# PBANKA_0941500 (40S ribosomal protein S4, putative) in Plasmodium berghei

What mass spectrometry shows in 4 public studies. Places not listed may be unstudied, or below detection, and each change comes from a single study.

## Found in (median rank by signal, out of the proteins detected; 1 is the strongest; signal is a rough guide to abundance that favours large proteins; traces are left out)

• zygotes | #160 of 1200 (1 study)
• schizonts | #200 of 1800 (1 study)
• salivary gland (Anopheles gambiae with Plasmodium berghei) | #1200 of 3000 (1 study)

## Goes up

• salivary glands of adult female Anopheles gambiae mosquitoes; Plasmodium berghei infection vs uninfected: quantified only in P. berghei infected (n=3)

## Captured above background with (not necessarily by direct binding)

• anti-RFP pull-downs from Plasmodium berghei ANKA schizonts; mCherry-PP1c pull-down vs wild-type control pull-down: 2.1-fold (n=5)